== Clostridioides difficile Bifunctional carbon monoxide dehydrogenase/acetyl-CoA synthase, accessory protein (CD630_07170) ==

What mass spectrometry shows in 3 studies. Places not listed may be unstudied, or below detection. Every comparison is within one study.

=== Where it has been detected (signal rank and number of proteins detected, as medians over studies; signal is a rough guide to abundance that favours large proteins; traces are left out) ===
cultured cells; no. 770 of 1700 (2 studies, 700 to 840)
cultured cells (Clostridioides difficile with Agathobacter rectalis); no. 1100 of 1700 (1 study)

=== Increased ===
spores vs vegetative cells — spores of Clostridioides difficile 630 vs vegetative cells of Clostridioides difficile 630 grown in culture — 11× (n=3)

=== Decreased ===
co-culture with Agathobacter rectalis vs mono-culture — Clostridioides difficile 630 grown anaerobically in mGAM medium — 2.2× (n=4)